CHLRE_07g331900v5 (Small ribosomal subunit protein uS15 N-terminal domain-containing protein) in Chlamydomonas reinhardtii

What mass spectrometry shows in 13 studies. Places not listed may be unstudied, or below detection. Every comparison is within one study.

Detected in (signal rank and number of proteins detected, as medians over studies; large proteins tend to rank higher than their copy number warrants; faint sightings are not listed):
cultured cells [rank 240 of 2600 (11 studies, middle half 170 to 280)]

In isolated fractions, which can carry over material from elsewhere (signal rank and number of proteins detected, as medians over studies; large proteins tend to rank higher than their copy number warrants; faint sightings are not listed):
cultured cells, thylakoids [rank 240 of 2200 (1 study)]
cultured cells, membranes [rank 390 of 1800 (1 study)]

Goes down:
very low CO2 (24 h) vs high CO2, in wild type, in Chlamydomonas reinhardtii CC-4349 cells grown photoautotrophically: 1.6x (n=6)